**Cavia porcellus Uncharacterized protein (XRCC1)**

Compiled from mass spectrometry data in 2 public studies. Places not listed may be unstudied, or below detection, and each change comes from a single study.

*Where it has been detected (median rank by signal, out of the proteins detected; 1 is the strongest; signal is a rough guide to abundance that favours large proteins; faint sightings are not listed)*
retina [#2400 of 6600 (1 study)]
sclera [#3500 of 6100 (1 study)]

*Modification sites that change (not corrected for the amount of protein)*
S450 phosphorylation (XP_005001363.2): SB p38 inhibitor treatment vs no inhibitor, both in aortic constriction plus isoproterenol heart failure, in left ventricle free wall of guinea pig hearts: 1.5x higher (n=4)